## Neurospora crassa NCU04334 Chaperonin [Q7RX42]

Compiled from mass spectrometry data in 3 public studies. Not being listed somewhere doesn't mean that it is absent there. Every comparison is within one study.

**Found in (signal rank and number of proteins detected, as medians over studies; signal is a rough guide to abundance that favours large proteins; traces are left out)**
cultured cells  rank 400 of 3200 (2 studies, 300 to 500)
conidia  rank 910 of 3600 (1 study)
mycelium  rank 1300 of 3600 (1 study)